== Pseudomonas aeruginosa PA14_68360 (Putative beta-ketoacyl synthase) ==

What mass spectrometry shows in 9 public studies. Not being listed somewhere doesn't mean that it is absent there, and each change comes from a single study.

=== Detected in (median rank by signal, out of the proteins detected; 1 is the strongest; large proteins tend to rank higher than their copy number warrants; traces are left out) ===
* cultured cells: no. 290 of 2500 (8 studies, middle half 220 to 480)
* pellicle biofilm: no. 500 of 1800 (1 study)

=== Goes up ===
* Pseudomonas aeruginosa UCBPP-PA14 cells in MOPS minimal medium; nutrient-replete growth vs 48 h nitrogen starvation: 2.3x (n=4)

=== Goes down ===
* Pseudomonas aeruginosa PA14 liquid cultures; 6 h vs 1 h of growth: 1.5x (n=4)